## PSME1 – Proteasome activator complex subunit 1, Macaca fascicularis

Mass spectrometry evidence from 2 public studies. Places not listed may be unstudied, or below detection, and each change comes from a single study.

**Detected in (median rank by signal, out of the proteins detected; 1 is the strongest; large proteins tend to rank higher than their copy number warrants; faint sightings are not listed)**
  spinal cord  no. 1900 of 5200 (1 study)
  cerebral cortex  no. 2300 of 5300 (1 study)

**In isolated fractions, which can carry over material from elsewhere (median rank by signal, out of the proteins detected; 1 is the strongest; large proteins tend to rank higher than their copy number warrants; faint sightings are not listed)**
  cerebral cortex, synaptosomes  no. 1600 of 7900 (1 study)